1-acylglycerol-3-phosphate O-acyltransferase 3 (Agpat3), Rattus norvegicus

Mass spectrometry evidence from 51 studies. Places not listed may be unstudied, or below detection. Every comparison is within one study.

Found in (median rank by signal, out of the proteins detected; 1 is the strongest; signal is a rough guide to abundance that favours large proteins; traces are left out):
• spinal cord; no. 180 of 6700 (2 studies, 54 to 300)
• atrial cardiomyocytes; no. 500 of 4400 (1 study)
• medial prefrontal cortex; no. 1300 of 4500 (1 study)
• kidney tubules; no. 1600 of 5900 (1 study)
• hippocampus; no. 1400 of 4800 (7 studies, 1100 to 2500)
• INS-1E cells; no. 1700 of 6300 (2 studies, 1100 to 2200)
• glomerulus; no. 1700 of 6200 (1 study)
• left ventricle; no. 1600 of 5400 (1 study)
• frontal cortex; no. 1700 of 5800 (2 studies, 970 to 2300)
• right atrium; no. 1800 of 5700 (1 study)
• heart left ventricle; no. 1400 of 3400 (3 studies, 1200 to 1800)
• cerebellar white matter; no. 1600 of 4900 (1 study)
• cerebellum molecular layer; no. 1800 of 5100 (1 study)
• trigeminal ganglion; no. 1800 of 4800 (1 study)
• nucleus accumbens; no. 2000 of 5900 (2 studies, 1200 to 2800)
• left atrium; no. 2000 of 5600 (1 study)
• R28 cells; no. 1800 of 4200 (1 study)
• prostate; no. 1700 of 3900 (1 study)
• right ventricle; no. 2000 of 5300 (1 study)
• medial amygdala; no. 1900 of 4500 (1 study)
• oligodendrocyte precursor cells; no. 1700 of 3400 (1 study)
• heart; no. 2000 of 4600 (5 studies, 1600 to 2700)
• spermatids; no. 2200 of 4200 (1 study)
• kidney; no. 2900 of 7600 (2 studies, 2600 to 3200)
• brain; no. 2200 of 3900 (3 studies, 1200 to 2900)
• cardiomyocytes; no. 2200 of 4000 (3 studies, 2000 to 2600)
• cortical neurons; no. 2400 of 4700 (1 study)
• liver; no. 2700 of 5300 (2 studies, 1700 to 3600)
• spermatocytes; no. 2500 of 4300 (1 study)
• neocortex; no. 2200 of 3300 (1 study)
• NR8383 cells; no. 3100 of 6000 (1 study)
• neurointermediate lobe of pituitary; no. 3800 of 7400 (2 studies, 2800 to 4900)
• primitive heart tube; no. 4300 of 7100 (1 study)

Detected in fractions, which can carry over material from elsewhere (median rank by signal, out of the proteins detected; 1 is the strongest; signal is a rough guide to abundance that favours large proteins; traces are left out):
• INS-1E cells, membranes; no. 880 of 9300 (1 study)
• frontal cortex, synaptosomes; no. 780 of 6700 (1 study)
• brain, synaptic vesicles; no. 540 of 3200 (1 study)
• hippocampus, synaptoneurosomes; no. 840 of 3800 (1 study)
• L6 myoblasts, membranes; no. 1200 of 6200 (1 study)

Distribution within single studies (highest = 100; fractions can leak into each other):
• fractions of INS-1E cells: membranes 100, whole 34, nucleus 20

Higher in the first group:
• liver of adult female Wistar rats | pregnancy (day 18 of gestation) vs non-pregnant | 3× (n=7)

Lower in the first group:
• neonatal rat ventricular myocytes in culture | Tbx18 transduction vs GFP transduction | 1.9× (n=5)

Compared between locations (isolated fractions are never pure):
• Rattus norvegicus brain | synaptic vesicle fraction vs synaptosome fraction | 3.4× higher (n=3)
• Rattus norvegicus | brain vs liver | quantified only in brain (n=3)
• Rattus norvegicus | cardiac fibroblasts vs cardiomyocytes | 5.4× lower (n=3)
• Rattus norvegicus INS-1E cells | membrane fraction vs total lysate | 2.3× higher (n=3)
• Rattus norvegicus INS-1E cells | nucleus vs total lysate | 1.8× lower (n=3)